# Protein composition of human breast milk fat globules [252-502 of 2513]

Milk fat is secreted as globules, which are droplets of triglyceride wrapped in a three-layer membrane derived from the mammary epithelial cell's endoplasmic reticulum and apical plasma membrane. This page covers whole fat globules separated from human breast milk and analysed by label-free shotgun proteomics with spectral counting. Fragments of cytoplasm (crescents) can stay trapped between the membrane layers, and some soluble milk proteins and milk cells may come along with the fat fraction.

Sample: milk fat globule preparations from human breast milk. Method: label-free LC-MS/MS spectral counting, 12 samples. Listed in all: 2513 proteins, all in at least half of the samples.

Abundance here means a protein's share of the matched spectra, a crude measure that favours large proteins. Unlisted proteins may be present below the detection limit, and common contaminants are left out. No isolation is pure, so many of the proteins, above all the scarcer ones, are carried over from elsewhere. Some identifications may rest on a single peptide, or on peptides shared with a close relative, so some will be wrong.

| gene | accession | protein name | share (%) | usual location |
| --- | --- | --- | --- | --- |
| APRT | P07741 | Adenine phosphoribosyltransferase | 0.082 | cytoplasm |
| HSPD1 | P10809 | 60 kDa heat shock protein, mitochondrial | 0.081 | mitochondrion |
| ALDH9A1 | P49189 | 4-trimethylaminobutyraldehyde dehydrogenase | 0.081 | cytoplasm and cytosol |
| SLC34A2 | O95436 | Sodium-dependent phosphate transport protein 2B | 0.081 | apical cell membrane |
| OSBP | P22059 | Oxysterol-binding protein 1 | 0.081 | cytoplasm and cytosol |
| ALG5 | Q9Y673 | Dolichyl-phosphate beta-glucosyltransferase | 0.081 | endoplasmic reticulum |
| COMT | P21964 | Catechol O-methyltransferase | 0.081 | cytoplasm and cell membrane |
| NDRG2 | Q9UN36 | Protein NDRG2 | 0.081 | cytoplasm and perinuclear region |
| PSMD2 | Q13200 | 26S proteasome non-ATPase regulatory subunit 2 | 0.08 |  |
| PRDX2 | P32119 | Peroxiredoxin-2 | 0.08 | cytoplasm |
| PFKL | P17858 | ATP-dependent 6-phosphofructokinase, liver type | 0.079 | cytoplasm |
| CAPZA1 | P52907 | F-actin-capping protein subunit alpha-1 | 0.079 | cytoplasm and cytoskeleton |
| ACAT2 | Q9BWD1 | Acetyl-CoA acetyltransferase, cytosolic | 0.079 | cytoplasm and cytosol |
| RPL4 | P36578 | Large ribosomal subunit protein uL4 | 0.079 | cytoplasm |
| RACK1 | P63244 | Small ribosomal subunit protein RACK1 | 0.079 | cell membrane and cytoplasm |
| ERO1A | Q96HE7 | ERO1-like protein alpha | 0.079 | endoplasmic reticulum and Golgi |
| LAP3 | P28838 | Cytosol aminopeptidase | 0.078 | cytoplasm |
| HSD17B7 | P56937 | 3-keto-steroid reductase/17-beta-hydroxysteroid dehydrogenase 7 | 0.078 | endoplasmic reticulum |
| DCXR | Q7Z4W1 | L-xylulose reductase | 0.078 | membrane |
| ALDH7A1 | P49419 | Alpha-aminoadipic semialdehyde dehydrogenase | 0.078 | cytoplasm and cytosol |
| DNAJC3 | Q13217 | DnaJ homolog subfamily C member 3 | 0.077 | endoplasmic reticulum |
| IGHM | P01871 | Immunoglobulin heavy constant mu | 0.077 | secreted and cell membrane |
| MSN | P26038 | Moesin | 0.077 | cell membrane and cytoplasm |
| TPM4 | P67936 | Tropomyosin alpha-4 chain | 0.076 | cytoplasm and cytoskeleton |
| PABPC1 | P11940 | Polyadenylate-binding protein 1 | 0.076 | cytoplasm and stress granule |
| ABCD3 | P28288 | ATP-binding cassette sub-family D member 3 | 0.076 | peroxisome |
| GNAI3 | P08754 | Guanine nucleotide-binding protein G(i) subunit alpha-3 | 0.076 | cytoplasm and cell membrane |
| SLC5A1 | P13866 | Sodium/glucose cotransporter 1 | 0.075 | apical cell membrane |
| GMDS | O60547 | GDP-mannose 4,6 dehydratase | 0.075 |  |
| MDH1 | P40925 | Malate dehydrogenase, cytoplasmic | 0.075 | cytoplasm and cytosol |
| LYN | P07948 | Tyrosine-protein kinase Lyn | 0.075 | cell membrane and nucleus |
| RPL8 | P62917 | Large ribosomal subunit protein uL2 | 0.074 | cytoplasm |
| RPS27A | P62979 | Ubiquitin-ribosomal protein eS31 fusion protein | 0.074 | cytoplasm and nucleus |
| LRRC59 | Q96AG4 | Leucine-rich repeat-containing protein 59 | 0.074 | microsome membrane and endoplasmic reticulum |
| TUBA1B | P68363 | Tubulin alpha-1B chain | 0.074 | cytoplasm and cytoskeleton |
| PLD1 | Q13393 | Phospholipase D1 | 0.074 | cytoplasm and perinuclear region |
| FBP1 | P09467 | Fructose-1,6-bisphosphatase 1 | 0.074 |  |
| GNAI2 | P04899 | Guanine nucleotide-binding protein G(i) subunit alpha-2 | 0.073 | cytoplasm and cytoskeleton |
| RPL12 | P30050 | Large ribosomal subunit protein uL11 | 0.073 | cytoplasm |
| TMED10 | P49755 | Transmembrane emp24 domain-containing protein 10 | 0.072 | endoplasmic reticulum and Golgi |
| LYZ | P61626 | Lysozyme C | 0.072 | secreted |
| CCT6A | P40227 | T-complex protein 1 subunit zeta | 0.072 | cytoplasm |
| EIF3A | Q14152 | Eukaryotic translation initiation factor 3 subunit A | 0.071 | cytoplasm |
| QSOX1 | O00391 | Sulfhydryl oxidase 1 | 0.071 | Golgi and secreted |
| DHRS7 | Q9Y394 | Dehydrogenase/reductase SDR family member 7 | 0.071 | endoplasmic reticulum |
| GALE | Q14376 | UDP-glucose 4-epimerase | 0.07 |  |
| CAPNS1 | P04632 | Calpain small subunit 1 | 0.07 | cytoplasm and cell membrane |
| RPL6 | Q02878 | Large ribosomal subunit protein eL6 | 0.069 | cytoplasm and cytosol |
| EIF3C | Q99613 | Eukaryotic translation initiation factor 3 subunit C | 0.069 | cytoplasm |
| RRAS2 | P62070 | Ras-related protein R-Ras2 | 0.069 | cell membrane and Golgi |
| RAB25 | P57735 | Ras-related protein Rab-25 | 0.069 | cell membrane and cytoplasmic vesicle |
| APOB | P04114 | Apolipoprotein B-100 | 0.069 | cytoplasm and secreted |
| MGST1 | P10620 | Microsomal glutathione S-transferase 1 | 0.068 | endoplasmic reticulum and mitochondrion |
| PSMD7 | P51665 | 26S proteasome non-ATPase regulatory subunit 7 | 0.068 |  |
| COPB1 | P53618 | Coatomer subunit beta | 0.068 | cytoplasm and Golgi |
| ANPEP | P15144 | Aminopeptidase N | 0.068 | cell membrane |
| GNAQ | P50148 | Guanine nucleotide-binding protein G(q) subunit alpha | 0.068 | cell membrane and Golgi |
| RAB14 | P61106 | Ras-related protein Rab-14 | 0.067 | recycling endosome and early endosome membrane |
| RBP1 | P09455 | Retinol-binding protein 1 | 0.066 | cytoplasm and lipid droplet |
| ARHGDIA | P52565 | Rho GDP-dissociation inhibitor 1 | 0.066 | cytoplasm |
| EIF3M | Q7L2H7 | Eukaryotic translation initiation factor 3 subunit M | 0.066 | cytoplasm |
| EEF1D | P29692 | Elongation factor 1-delta | 0.066 | nucleus |
| SERPINC1 | P01008 | Antithrombin-III | 0.066 | secreted and extracellular space |
| ACAA1 | P09110 | 3-ketoacyl-CoA thiolase, peroxisomal | 0.065 | peroxisome |
| PGRMC1 | O00264 | Membrane-associated progesterone receptor component 1 | 0.065 | microsome membrane and smooth endoplasmic reticulum membrane |
| COPB2 | P35606 | Coatomer subunit beta' | 0.065 | cytoplasm and cytosol |
| ARPC1B | O15143 | Actin-related protein 2/3 complex subunit 1B | 0.064 | cytoplasm and cytoskeleton |
| PDCD6IP | Q8WUM4 | Programmed cell death 6-interacting protein | 0.064 | cytoplasm and cytosol |
| GPAT4 | Q86UL3 | Glycerol-3-phosphate acyltransferase 4 | 0.064 | endoplasmic reticulum |
| CD81 | P60033 | CD81 antigen | 0.064 | cell membrane and basolateral cell membrane |
| PSMD6 | Q15008 | 26S proteasome non-ATPase regulatory subunit 6 | 0.064 |  |
| ATP5F1A | P25705 | ATP synthase F(1) complex subunit alpha, mitochondrial | 0.064 | mitochondrion and cell membrane |
| ACOX3 | O15254 | Peroxisomal acyl-coenzyme A oxidase 3 | 0.063 | peroxisome |
| SSR1 | P43307 | Translocon-associated protein subunit alpha | 0.063 | endoplasmic reticulum |
| PSMC4 | P43686 | 26S proteasome regulatory subunit 6B | 0.063 | cytoplasm and nucleus |
| ELMOD2 | Q8IZ81 | ELMO domain-containing protein 2 | 0.063 |  |
| RAB5A | P20339 | Ras-related protein Rab-5A | 0.063 | cell membrane and early endosome membrane |
| ACTC1 | P68032 | Actin, alpha cardiac muscle 1 | 0.062 | cytoplasm and cytoskeleton |
| NAGK | Q9UJ70 | N-acetyl-D-glucosamine kinase | 0.062 |  |
| EPPK1 | P58107 | Epiplakin | 0.062 | cytoplasm and cytoskeleton |
| SLC6A14 | Q9UN76 | Sodium- and chloride-dependent neutral and basic amino acid transporter B(0+) | 0.061 | membrane and apical cell membrane |
| ACTR2 | P61160 | Actin-related protein 2 | 0.061 | cytoplasm and cytoskeleton |
| AKR1C3 | P42330 | Aldo-keto reductase family 1 member C3 | 0.061 | cytoplasm |
| RAB5B | P61020 | Ras-related protein Rab-5B | 0.061 | cell membrane and early endosome membrane |
| PSME1 | Q06323 | Proteasome activator complex subunit 1 | 0.061 |  |
| SEC63 | Q9UGP8 | Translocation protein SEC63 homolog | 0.061 | endoplasmic reticulum |
| AKR7A2 | O43488 | Aflatoxin B1 aldehyde reductase member 2 | 0.061 | mitochondrion and Golgi |
| FLOT1 | O75955 | Flotillin-1 | 0.06 | cell membrane and endosome |
| DNAJC5 | Q9H3Z4 | DnaJ homolog subfamily C member 5 | 0.06 | cytoplasm and cytosol |
| PCBP1 | Q15365 | Poly(rC)-binding protein 1 | 0.06 | nucleus and cytoplasm |
| ERAP1 | Q9NZ08 | Endoplasmic reticulum aminopeptidase 1 | 0.06 | endoplasmic reticulum |
| HEBP1 | Q9NRV9 | Heme-binding protein 1 | 0.06 | cytoplasm |
| RPS10 | P46783 | Small ribosomal subunit protein eS10 | 0.06 | cytoplasm and nucleus |
| RPL10A | P62906 | Large ribosomal subunit protein uL1 | 0.059 | cytoplasm |
| DCTN2 | Q13561 | Dynactin subunit 2 | 0.059 | cytoplasm and cytoskeleton |
| RPS5 | P46782 | Small ribosomal subunit protein uS7 | 0.059 | cytoplasm and nucleus |
| CAPZB | P47756 | F-actin-capping protein subunit beta | 0.059 | cytoplasm and cytoskeleton |
| CYBRD1 | Q53TN4 | Plasma membrane ascorbate-dependent reductase CYBRD1 | 0.059 | cell membrane and apical cell membrane |
| ARF4 | P18085 | ADP-ribosylation factor 4 | 0.059 | Golgi and membrane |
| NCLN | Q969V3 | BOS complex subunit NCLN | 0.059 | endoplasmic reticulum |
| EIF2S1 | P05198 | Eukaryotic translation initiation factor 2 subunit 1 | 0.059 | cytoplasm and stress granule |
| VARS1 | P26640 | Valine--tRNA ligase | 0.059 |  |
| PSMD3 | O43242 | 26S proteasome non-ATPase regulatory subunit 3 | 0.058 |  |
| RPS24 | P62847 | Small ribosomal subunit protein eS24 | 0.058 | cytoplasm and nucleus |
| BSCL2 | Q96G97 | Seipin | 0.058 | endoplasmic reticulum and lipid droplet |
| BLVRB | P30043 | Flavin reductase (NADPH) | 0.058 | cytoplasm |
| HSD3B7 | Q9H2F3 | 3 beta-hydroxysteroid dehydrogenase type 7 | 0.058 | endoplasmic reticulum |
| CALU | O43852 | Calumenin | 0.058 | endoplasmic reticulum and Golgi |
| ALDH1A3 | P47895 | Retinaldehyde dehydrogenase 3 | 0.058 | cytoplasm |
| EHHADH | Q08426 | Peroxisomal bifunctional enzyme | 0.057 | peroxisome |
| ATP6V1A | P38606 | V-type proton ATPase catalytic subunit A | 0.057 | cytoplasm and cytosol |
| PADI2 | Q9Y2J8 | Protein-arginine deiminase type-2 | 0.057 | cytoplasm |
| ANXA3 | P12429 | Annexin A3 | 0.057 |  |
| LMAN2 | Q12907 | Vesicular integral-membrane protein VIP36 | 0.057 | endoplasmic reticulum and Golgi |
| BCAP31 | P51572 | B-cell receptor-associated protein 31 | 0.057 | endoplasmic reticulum |
| UFL1 | O94874 | E3 UFM1-protein ligase 1 | 0.057 | endoplasmic reticulum and cytoplasm |
| POR | P16435 | NADPH--cytochrome P450 reductase | 0.057 | endoplasmic reticulum |
| HDLBP | Q00341 | Vigilin | 0.056 | cytoplasm and nucleus |
| AK1 | P00568 | Adenylate kinase isoenzyme 1 | 0.056 | cytoplasm |
| FAM83F | Q8NEG4 | Protein FAM83F | 0.056 | cell membrane |
| ATP2A2 | P16615 | Sarcoplasmic/endoplasmic reticulum calcium ATPase 2 | 0.056 | endoplasmic reticulum and sarcoplasmic reticulum membrane |
| ACTR3 | P61158 | Actin-related protein 3 | 0.056 | cytoplasm and cytoskeleton |
| CCT4 | P50991 | T-complex protein 1 subunit delta | 0.056 | cytoplasm and melanosome |
| ABHD14B | Q96IU4 | Putative protein-lysine deacylase ABHD14B | 0.056 | cytoplasm and nucleus |
| CCT8 | P50990 | T-complex protein 1 subunit theta | 0.056 | cytoplasm and cytoskeleton |
| TF | P02787 | Serotransferrin | 0.056 | secreted |
| COPG1 | Q9Y678 | Coatomer subunit gamma-1 | 0.056 | cytoplasm and Golgi |
| YWHAB | P31946 | 14-3-3 protein beta/alpha | 0.056 | cytoplasm and melanosome |
| GFUS | Q13630 | GDP-L-fucose synthase | 0.055 |  |
| MYO6 | Q9UM54 | Unconventional myosin-VI | 0.055 | Golgi and nucleus |
| LGALS3BP | Q08380 | Galectin-3-binding protein | 0.055 | secreted and extracellular space |
| PSAP | P07602 | Prosaposin | 0.055 | lysosome and secreted |
| RPL9 | P32969 | Large ribosomal subunit protein uL6 | 0.055 | cytoplasm |
| VAPA | Q9P0L0 | Vesicle-associated membrane protein-associated protein A | 0.055 | endoplasmic reticulum and cell membrane |
| FAM114A1 | Q8IWE2 | Protein NOXP20 | 0.055 | cytoplasm |
| YES1 | P07947 | Tyrosine-protein kinase Yes | 0.055 | cell membrane and cytoplasm |
| MYO1D | O94832 | Unconventional myosin-Id | 0.054 | cytoplasm and perikaryon |
| SSR4 | P51571 | Translocon-associated protein subunit delta | 0.054 | endoplasmic reticulum |
| GSTK1 | Q9Y2Q3 | Glutathione S-transferase kappa 1 | 0.054 | peroxisome |
| PSMB8 | P28062 | Proteasome subunit beta type-8 | 0.054 | cytoplasm and nucleus |
| DAB2 | P98082 | Disabled homolog 2 | 0.054 | cytoplasm and cytoplasmic vesicle |
| SHMT1 | P34896 | Serine hydroxymethyltransferase, cytosolic | 0.054 | cytoplasm |
| QARS1 | P47897 | Glutamine--tRNA ligase | 0.054 | cytoplasm and cytosol |
| SIRPA | P78324 | Tyrosine-protein phosphatase non-receptor type substrate 1 | 0.054 | membrane |
| PPP1R7 | Q15435 | Protein phosphatase 1 regulatory subunit 7 | 0.054 | nucleus |
| LDAH | Q9H6V9 | Lipid droplet-associated hydrolase | 0.053 | lipid droplet and endoplasmic reticulum |
| HINT3 | Q9NQE9 | Adenosine 5'-monophosphoramidase HINT3 | 0.053 | cytoplasm and nucleus |
| FAM129B | NIBL1_HUMAN | Niban-like protein 1 | 0.053 |  |
| RNPEP | Q9H4A4 | Aminopeptidase B | 0.053 | secreted |
| RPL10 | P27635 | Large ribosomal subunit protein uL16 | 0.053 | cytoplasm |
| NANS | Q9NR45 | N-acetylneuraminate-9-phosphate synthase | 0.053 |  |
| PTGR1 | Q14914 | Prostaglandin reductase 1 | 0.053 | cytoplasm |
| SYNCRIP | O60506 | Heterogeneous nuclear ribonucleoprotein Q | 0.053 | cytoplasm and microsome |
| CNPY2 | Q9Y2B0 | Protein canopy homolog 2 | 0.053 | endoplasmic reticulum |
| RPS2 | P15880 | Small ribosomal subunit protein uS5 | 0.052 | cytoplasm and nucleus |
| GMPPA | Q96IJ6 | Mannose-1-phosphate guanylyltransferase regulatory subunit alpha | 0.052 | cytoplasm |
| KTN1 | Q86UP2 | Kinectin | 0.052 | endoplasmic reticulum |
| RPL23 | P62829 | Large ribosomal subunit protein uL14 | 0.052 | cytoplasm |
| PSMB1 | P20618 | Proteasome subunit beta type-1 | 0.052 | cytoplasm and nucleus |
| DCTN1 | Q14203 | Dynactin subunit 1 | 0.052 | cytoplasm and cytoskeleton |
| KCTD14 | Q9BQ13 | BTB/POZ domain-containing protein KCTD14 | 0.052 |  |
| SLC1A5 | Q15758 | Neutral amino acid transporter B(0) | 0.052 | cell membrane and melanosome |
| RALA | P11233 | Ras-related protein Ral-A | 0.051 | cell membrane and cleavage furrow |
| CTSD | P07339 | Cathepsin D | 0.051 | lysosome and melanosome |
| RPS12 | P25398 | Small ribosomal subunit protein eS12 | 0.051 | cytoplasm and nucleus |
| IGLC3 | P0DOY3 | Immunoglobulin lambda constant 3 | 0.051 | secreted and cell membrane |
| TWF2 | Q6IBS0 | Twinfilin-2 | 0.051 | cytoplasm and cytoskeleton |
| ATP6V1B2 | P21281 | V-type proton ATPase subunit B, brain isoform | 0.051 | apical cell membrane and melanosome |
| NDRG1 | Q92597 | Protein NDRG1 | 0.051 | cytoplasm and cytosol |
| RAC1 | P63000 | Ras-related C3 botulinum toxin substrate 1 | 0.051 | cell membrane and melanosome |
| CIB1 | Q99828 | Calcium and integrin-binding protein 1 | 0.051 | membrane and cell membrane |
| RAB3D | O95716 | Ras-related protein Rab-3D | 0.05 | cell membrane |
| EIF3B | P55884 | Eukaryotic translation initiation factor 3 subunit B | 0.05 | cytoplasm and stress granule |
| EIF3I | Q13347 | Eukaryotic translation initiation factor 3 subunit I | 0.05 | cytoplasm |
| PSMC3 | P17980 | 26S proteasome regulatory subunit 6A | 0.05 | cytoplasm and nucleus |
| DYNC1I2 | Q13409 | Cytoplasmic dynein 1 intermediate chain 2 | 0.05 | cytoplasm and cytoskeleton |
| ARCN1 | P48444 | Coatomer subunit delta | 0.05 | cytoplasm and Golgi |
| KRT19 | P08727 | Keratin, type I cytoskeletal 19 | 0.05 |  |
| HLA-C | P10321 | HLA class I histocompatibility antigen, C alpha chain | 0.05 | cell membrane and endoplasmic reticulum |
| RAB11A | P62491 | Ras-related protein Rab-11A | 0.05 | cell membrane and endosome membrane |
| RAB21 | Q9UL25 | Ras-related protein Rab-21 | 0.05 | endoplasmic reticulum and Golgi |
| AMY1A | AMY1_HUMAN | Alpha-amylase 1 | 0.049 |  |
| LARS1 | Q9P2J5 | Leucine--tRNA ligase, cytoplasmic | 0.049 | cytoplasm |
| FKBP11 | Q9NYL4 | Peptidyl-prolyl cis-trans isomerase FKBP11 | 0.049 | membrane |
| DSTN | P60981 | Destrin | 0.049 |  |
| APOA4 | P06727 | Apolipoprotein A-IV | 0.049 | secreted |
| IMPDH2 | P12268 | Inosine-5'-monophosphate dehydrogenase 2 | 0.049 | cytoplasm and nucleus |
| TM9SF2 | Q99805 | Transmembrane 9 superfamily member 2 | 0.049 | endosome membrane and Golgi |
| GIPC1 | O14908 | PDZ domain-containing protein GIPC1 | 0.048 | cytoplasm and membrane |
| NHERF1 | O14745 | Na(+)/H(+) exchange regulatory cofactor NHE-RF1 | 0.048 | cytoplasm and apical cell membrane |
| CD59 | P13987 | CD59 glycoprotein | 0.048 | cell membrane and secreted |
| F2 | P00734 | Prothrombin | 0.048 | secreted and extracellular space |
| HLA-A | P04439 | HLA class I histocompatibility antigen, A alpha chain | 0.048 | cell membrane and endoplasmic reticulum |
| PSMD1 | Q99460 | 26S proteasome non-ATPase regulatory subunit 1 | 0.048 |  |
| TECR | Q9NZ01 | Very-long-chain enoyl-CoA reductase | 0.048 | endoplasmic reticulum |
| PSMD13 | Q9UNM6 | 26S proteasome non-ATPase regulatory subunit 13 | 0.048 |  |
| NAPG | Q99747 | Gamma-soluble NSF attachment protein | 0.048 | membrane and Golgi |
| PITPNB | P48739 | Phosphatidylinositol transfer protein beta isoform | 0.048 | Golgi and endoplasmic reticulum |
| AIF1L | Q9BQI0 | Allograft inflammatory factor 1-like | 0.047 | cytoplasm and cytoskeleton |
| FARSA | Q9Y285 | Phenylalanine--tRNA ligase alpha subunit | 0.047 | cytoplasm |
| RHOG | P84095 | Rho-related GTP-binding protein RhoG | 0.047 | cell membrane |
| STAT3 | P40763 | Signal transducer and activator of transcription 3 | 0.047 | cytoplasm and nucleus |
| RPS13 | P62277 | Small ribosomal subunit protein uS15 | 0.047 | cytoplasm and nucleus |
| CLIC1 | O00299 | Chloride intracellular channel protein 1 | 0.047 | nucleus and cytoplasm |
| VPS35 | Q96QK1 | Vacuolar protein sorting-associated protein 35 | 0.047 | cytoplasm and membrane |
| RARS1 | P54136 | Arginine--tRNA ligase, cytoplasmic | 0.047 | cytoplasm and cytosol |
| PRDX5 | P30044 | Peroxiredoxin-5, mitochondrial | 0.047 | mitochondrion and cytoplasm |
| NSF | P46459 | Vesicle-fusing ATPase | 0.047 | cytoplasm |
| EIF3L | Q9Y262 | Eukaryotic translation initiation factor 3 subunit L | 0.047 | cytoplasm |
| STT3B | Q8TCJ2 | Dolichyl-diphosphooligosaccharide--protein glycosyltransferase subunit STT3B | 0.046 | endoplasmic reticulum |
| EIF3F | O00303 | Eukaryotic translation initiation factor 3 subunit F | 0.046 | cytoplasm |
| NME2 | P22392 | Nucleoside diphosphate kinase B | 0.046 | cytoplasm and cell projection |
| DDT | P30046 | D-dopachrome decarboxylase | 0.046 | cytoplasm |
| RAP1B | P61224 | Ras-related protein Rap-1b | 0.046 | cell membrane and cytoplasm |
| KARS1 | Q15046 | Lysine--tRNA ligase | 0.046 | cytoplasm and cytosol |
| CCDC47 | Q96A33 | PAT complex subunit CCDC47 | 0.046 | endoplasmic reticulum and rough endoplasmic reticulum membrane |
| RPL38 | P63173 | Large ribosomal subunit protein eL38 | 0.045 | cytoplasm |
| CHID1 | Q9BWS9 | Chitinase domain-containing protein 1 | 0.045 | secreted and lysosome |
| GMPPB | Q9Y5P6 | Mannose-1-phosphate guanylyltransferase catalytic subunit beta | 0.045 | cytoplasm |
| YWHAG | P61981 | 14-3-3 protein gamma | 0.045 | cytoplasm and cytosol |
| PSMB4 | P28070 | Proteasome subunit beta type-4 | 0.045 | cytoplasm and nucleus |
| EIF3H | O15372 | Eukaryotic translation initiation factor 3 subunit H | 0.045 | cytoplasm |
| RPS16 | P62249 | Small ribosomal subunit protein uS9 | 0.045 | cytoplasm and nucleus |
| KPNB1 | Q14974 | Importin subunit beta-1 | 0.045 | cytoplasm and nucleus |
| SEC14L1 | Q92503 | SEC14-like protein 1 | 0.045 | cytoplasm and Golgi |
| GCN1 | Q92616 | Stalled ribosome sensor GCN1 | 0.045 | cytoplasm |
| RAB6D | Q53S08 | Ras-related protein Rab-6D | 0.045 |  |
| RAB9A | P51151 | Ras-related protein Rab-9A | 0.045 | cell membrane and endoplasmic reticulum |
| MLEC | Q14165 | Malectin | 0.045 | endoplasmic reticulum |
| CHP1 | Q99653 | Calcineurin B homologous protein 1 | 0.045 | nucleus and cytoplasm |
| CYB5A | P00167 | Cytochrome b5 | 0.045 | endoplasmic reticulum and microsome membrane |
| ASPH | Q12797 | Aspartyl/asparaginyl beta-hydroxylase | 0.044 | endoplasmic reticulum and sarcoplasmic reticulum membrane |
| SYK | P43405 | Tyrosine-protein kinase SYK | 0.044 | cell membrane and cytoplasm |
| RDH11 | Q8TC12 | Retinol dehydrogenase 11 | 0.044 | endoplasmic reticulum |
| CAND1 | Q86VP6 | Cullin-associated NEDD8-dissociated protein 1 | 0.044 | cytoplasm and nucleus |
| SYTL1 | Q8IYJ3 | Synaptotagmin-like protein 1 | 0.044 | cell membrane |
| YBX1 | P67809 | Y-box-binding protein 1 | 0.044 | cytoplasm and nucleus |
| RPL15 | P61313 | Large ribosomal subunit protein eL15 | 0.044 | cytoplasm |
| GPI | P06744 | Glucose-6-phosphate isomerase | 0.044 | cytoplasm and secreted |
| HIBADH | P31937 | 3-hydroxyisobutyrate dehydrogenase, mitochondrial | 0.044 | mitochondrion |
| PSMB3 | P49720 | Proteasome subunit beta type-3 | 0.043 | cytoplasm and nucleus |
| TMEM263 | Q8WUH6 | Transmembrane protein 263 | 0.043 | membrane |
| FAF2 | Q96CS3 | FAS-associated factor 2 | 0.043 | cytoplasm and lipid droplet |
| SERPINB6 | P35237 | Serpin B6 | 0.043 | cytoplasm |
| RPS18 | P62269 | Small ribosomal subunit protein uS13 | 0.043 | cytoplasm |
| FKBP2 | P26885 | Peptidyl-prolyl cis-trans isomerase FKBP2 | 0.043 | endoplasmic reticulum |
| CORO1B | Q9BR76 | Coronin-1B | 0.043 | cytoplasm and cytoskeleton |
| TPT1 | P13693 | Translationally-controlled tumor protein | 0.042 | cytoplasm |
| EIF2S3 | P41091 | Eukaryotic translation initiation factor 2 subunit 3 | 0.042 | cytoplasm and cytosol |
| ACACA | Q13085 | Acetyl-CoA carboxylase 1 | 0.042 | cytoplasm and cytosol |
| EIF3D | O15371 | Eukaryotic translation initiation factor 3 subunit D | 0.042 | cytoplasm |